**L-cystine transport system permease protein TcyL (tcyL), Escherichia coli**

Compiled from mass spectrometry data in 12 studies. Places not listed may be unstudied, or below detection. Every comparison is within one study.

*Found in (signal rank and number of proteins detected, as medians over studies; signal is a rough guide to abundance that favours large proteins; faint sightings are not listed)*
- cultured cells: rank 1400 of 2300 (10 studies, middle half 1200 to 1600)

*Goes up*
- Escherichia coli K-12 cells; editing-deficient IleRS vs wild-type IleRS, both with clpB deletion and norvaline added: 1.7× (n=4)
- Escherichia coli W3110 Δrha cells carrying a rhamnose-inducible expression vector, grown in LB; periplasmic hGH production (OmpA signal peptide) vs empty vector: quantified only in OmpA-hGH (n=3)
- Escherichia coli K-12 MG1655 cells grown in Gutnick minimal medium and nitrogen-starved for 24 h; hfq deletion vs wild type: 1.8× (n=3)
- Escherichia coli ATCC 25922 grown to early stationary phase in Mueller-Hinton broth; nitroxoline-resistant mutant M10 vs wild type: 1.8× (n=4)

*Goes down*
- Escherichia coli BW25113 cells grown in M9 minimal medium; glucose plus casamino acids vs glucose only, wild type: 2.4× (n=3)
- Escherichia coli BW25113 cells grown in M9 minimal medium; glucose plus casamino acids vs glucose only, argR deletion: 2.2× (n=3)
- Escherichia coli BW25113 cells grown in Mueller Hinton broth, exponential phase; tolC ybjP double deletion vs wild type, exponential phase: 2.5× (n=3)
- Escherichia coli BW25113 cells grown in Mueller Hinton broth, stationary phase; tolC ybjP double deletion vs wild type, stationary phase: 2.3× (n=3)